== Clostridioides difficile CD630_35930, Metal-binding protein ==

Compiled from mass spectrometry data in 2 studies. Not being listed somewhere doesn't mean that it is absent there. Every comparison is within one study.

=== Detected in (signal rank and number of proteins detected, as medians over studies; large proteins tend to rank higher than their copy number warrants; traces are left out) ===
cultured cells | #730 of 1500 (2 studies, 400 to 1100)
cultured cells (Clostridioides difficile with Agathobacter rectalis) | #800 of 1700 (1 study)

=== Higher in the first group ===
co-culture with Agathobacter rectalis vs mono-culture — Clostridioides difficile 630 grown anaerobically in mGAM medium — 1.5× (n=4)